**NP_999159.1 dihydrolipoyllysine-residue acetyltransferase component of pyruvate dehydrogenase complex, mitochondrial precursor, Sus scrofa**

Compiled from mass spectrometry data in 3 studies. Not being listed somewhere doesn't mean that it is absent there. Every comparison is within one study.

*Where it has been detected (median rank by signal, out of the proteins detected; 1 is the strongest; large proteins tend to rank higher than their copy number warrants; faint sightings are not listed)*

heart  no. 130 of 1300 (2 studies, 120 to 150)
skeletal muscle (thigh)  no. 310 of 1700 (1 study)
skeletal muscle (upper arm)  no. 300 of 1600 (1 study)
skeletal muscle  no. 390 of 1800 (2 studies, 290 to 490)
biceps femoris muscle  no. 280 of 910 (1 study)
triceps brachii muscle  no. 330 of 950 (1 study)
muscle satellite cells  no. 860 of 2700 (1 study)

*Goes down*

DMD exon 52 deletion vs wild type, younger than 1 week — skeletal muscle of domestic pigs — 1.9× (n=4)